## Sus scrofa leucine rich repeat containing 2 (LRRC2)

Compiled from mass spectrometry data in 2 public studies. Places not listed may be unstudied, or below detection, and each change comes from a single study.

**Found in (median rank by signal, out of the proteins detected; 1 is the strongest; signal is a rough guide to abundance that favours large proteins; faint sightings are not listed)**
skeletal muscle — no. 1600 of 3000 (1 study)

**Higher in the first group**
longissimus dorsi muscle of large-body Lijiang pigs; 6 months vs 0 months old, large-body Lijiang pigs: 4.4× (n=3)
longissimus dorsi muscle of small-body Lijiang pigs; 6 months vs 0 months old, small-body Lijiang pigs: 5.8× (n=3)